== HEL-S-44, Superoxide dismutase, Homo sapiens [V9HWC9] ==

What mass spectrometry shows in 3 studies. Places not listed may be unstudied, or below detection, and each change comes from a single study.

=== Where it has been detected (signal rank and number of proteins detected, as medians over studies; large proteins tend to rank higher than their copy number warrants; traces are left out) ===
- craniopharyngioma: #1400 of 5300 (1 study)
- T2 cells: #1700 of 4700 (1 study)

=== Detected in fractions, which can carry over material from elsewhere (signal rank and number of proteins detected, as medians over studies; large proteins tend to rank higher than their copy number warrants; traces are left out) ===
- UL3 cells, acid-soluble proteins: #9 of 340 (1 study)